Eukaryotic translation initiation factor 3 subunit I (LOC100819486), Glycine max

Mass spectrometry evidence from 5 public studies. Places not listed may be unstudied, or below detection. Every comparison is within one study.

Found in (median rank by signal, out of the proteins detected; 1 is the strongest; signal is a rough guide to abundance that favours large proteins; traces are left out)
  root; rank 710 of 5500 (1 study)
  seed; rank 970 of 3500 (1 study)
  radicle; rank 2000 of 3100 (1 study)
  alternative protein food; rank 2500 of 4300 (1 study)
  leaf; rank 3900 of 7200 (1 study)